TG 20:3_30:1

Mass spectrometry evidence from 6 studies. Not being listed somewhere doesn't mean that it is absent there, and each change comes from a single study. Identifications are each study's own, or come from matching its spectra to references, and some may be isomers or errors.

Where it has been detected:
  blood plasma (Homo sapiens); 2 studies
  umbilical cord blood plasma (Homo sapiens); 1 study
  A549 cells (Homo sapiens); 1 study
  liver (Mus musculus); 1 study
  white adipose tissue (Myotis lucifugus); 1 study

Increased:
  human A549 lung cancer cells with doxycycline-inducible NRF2 shRNA and rescue construct | doxycycline vs no doxycycline, luciferase construct | 1.6× (n=4)